SUMO-activating enzyme subunit 1 (SAE1), Bos taurus [A2VE14]

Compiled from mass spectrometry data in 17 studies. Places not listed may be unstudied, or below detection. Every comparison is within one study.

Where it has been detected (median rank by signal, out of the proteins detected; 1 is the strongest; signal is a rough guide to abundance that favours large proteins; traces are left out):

soft palate epithelial cells (Bos taurus with Foot-and-mouth disease virus) | rank 300 of 2400 (1 study)
testis | rank 450 of 4400 (1 study)
MDBK cells (Bos taurus with Caprine alphaherpesvirus 1) | rank 480 of 3100 (1 study)
MDBK cells | rank 490 of 3100 (1 study)
arcuate nucleus | rank 830 of 4300 (1 study)
blastocyst | rank 670 of 2300 (1 study)
anterior pituitary | rank 960 of 3800 (1 study)
endometrial epithelial cells | rank 690 of 1700 (1 study)
peripheral blood lymphocytes | rank 780 of 1900 (1 study)
submandibular gland | rank 1000 of 3100 (1 study)
kidney | rank 1400 of 5200 (1 study)
vitreous humor | rank 680 of 1200 (1 study)
rumen epithelium | rank 1200 of 3000 (1 study)
corpus luteum | rank 1000 of 1700 (1 study)
cumulus cells | rank 1100 of 2100 (1 study)
granulosa cells | rank 1900 of 4100 (1 study)
myoblasts | rank 2700 of 4800 (1 study)

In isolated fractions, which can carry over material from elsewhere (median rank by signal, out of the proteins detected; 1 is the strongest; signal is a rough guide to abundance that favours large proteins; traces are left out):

vitreous humor, extracellular vesicles | rank 280 of 970 (1 study)

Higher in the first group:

blastocyst vs 8-12 cell stage, in pools of 4 in vivo-developed embryos from Holstein donor cows: 12x (n=4)